**Chlorocebus sabaeus TACO1 (Translational activator of cytochrome c oxidase I) [A0A0D9QV46]**

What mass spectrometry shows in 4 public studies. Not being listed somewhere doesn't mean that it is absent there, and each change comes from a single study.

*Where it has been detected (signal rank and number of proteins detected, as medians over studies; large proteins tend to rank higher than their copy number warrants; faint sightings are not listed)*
- Vero E6 cells; #2100 of 5100 (2 studies, 1800 to 2400)
- Vero E6 cells (Chlorocebus sabaeus with Severe acute respiratory syndrome coronavirus 2); #2300 of 4400 (3 studies, 2000 to 2900)
- COS-7 cells; #3200 of 7900 (1 study)